== Adenosine kinase (Os04g0518000), Oryza sativa [A0A0P0WCG2] ==

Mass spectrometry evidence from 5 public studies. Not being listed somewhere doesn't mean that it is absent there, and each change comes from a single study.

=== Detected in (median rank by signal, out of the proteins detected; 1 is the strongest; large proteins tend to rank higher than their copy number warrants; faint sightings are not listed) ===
* seed: rank 1900 of 6000 (1 study)
* seedling: rank 1700 of 4200 (1 study)
* leaf: rank 2500 of 7700 (4 studies, 2000 to 5100)